== KIF1BP (KIF1-binding protein), Homo sapiens ==

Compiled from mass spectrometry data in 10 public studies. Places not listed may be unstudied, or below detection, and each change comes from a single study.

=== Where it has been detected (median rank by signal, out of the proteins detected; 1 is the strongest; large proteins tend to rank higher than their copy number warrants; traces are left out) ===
- LM2 cells	no. 550 of 7400 (1 study)
- olfactory neuroepithelial cells	no. 360 of 2900 (1 study)
- cervical squamous cell carcinoma cells	no. 1100 of 6300 (1 study)
- brain microvascular endothelial cells	no. 1700 of 4400 (2 studies, 1600 to 1700)
- NALM-6 cells	no. 2300 of 8100 (1 study)
- coronary artery smooth muscle cells	no. 2300 of 3600 (2 studies)
- GSC456 glioblastoma stem cells	no. 3200 of 7000 (1 study)
- K029A cells	no. 3600 of 6600 (1 study)